== GLYCTK – Glycerate kinase, Bos taurus ==

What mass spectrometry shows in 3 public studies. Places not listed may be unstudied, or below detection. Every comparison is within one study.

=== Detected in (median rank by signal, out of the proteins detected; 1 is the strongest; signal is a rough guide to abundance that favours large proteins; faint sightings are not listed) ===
sperm — #920 of 2500 (1 study)
kidney — #2300 of 5200 (1 study)

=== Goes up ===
heat inactivation after EV depletion vs no heat inactivation — small extracellular vesicles isolated by ultracentrifugation from foetal bovine serum — 2.9x (n=3)
heat inactivation after EV depletion vs heat inactivation before EV depletion — small extracellular vesicles isolated by ultracentrifugation from foetal bovine serum — 3.5x (n=3)